== Homo sapiens Q59EJ5 (Glutathione S-transferase) ==

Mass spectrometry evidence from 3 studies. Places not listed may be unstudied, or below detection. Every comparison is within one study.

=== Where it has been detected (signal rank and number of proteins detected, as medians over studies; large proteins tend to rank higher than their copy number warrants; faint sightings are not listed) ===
kidney perfusate: no. 170 of 310 (1 study)
KCNR cells: no. 1000 of 8700 (1 study)
Mast97 cells: no. 1800 of 8700 (1 study)
MAST109 cells: no. 1900 of 8700 (1 study)
craniopharyngioma: no. 1800 of 5300 (1 study)